== Drosophila melanogaster CT28495 GH22994p ==

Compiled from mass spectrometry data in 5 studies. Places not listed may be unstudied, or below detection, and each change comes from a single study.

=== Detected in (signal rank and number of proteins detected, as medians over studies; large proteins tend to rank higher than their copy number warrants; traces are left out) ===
- male accessory gland; rank 280 of 1500 (1 study)
- head; rank 1200 of 4600 (2 studies, 1100 to 1300)
- female reproductive tract; rank 770 of 1700 (1 study)
- S2R+ cells; rank 2300 of 4200 (1 study)

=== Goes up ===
- POLγ exonuclease-deficient mtDNA mutator vs tamas wild-type control, in whole third instar Drosophila melanogaster larvae: 2.1× (n=4)

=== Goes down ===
- heterozygous atg2 mutation vs mtDNA mutator alone, in whole third instar Drosophila melanogaster larvae: 2.2× (n=4)
- heterozygous dilp1 mutation vs mtDNA mutator alone, in whole third instar Drosophila melanogaster larvae: 2.4× (n=4)
- heterozygous tim14 mutation vs mtDNA mutator alone, in whole third instar Drosophila melanogaster larvae: 2.2× (n=4)
- Fl(2)d knockdown vs lacZ control knockdown, in Drosophila S2R+ cells: 2.1× (n=4)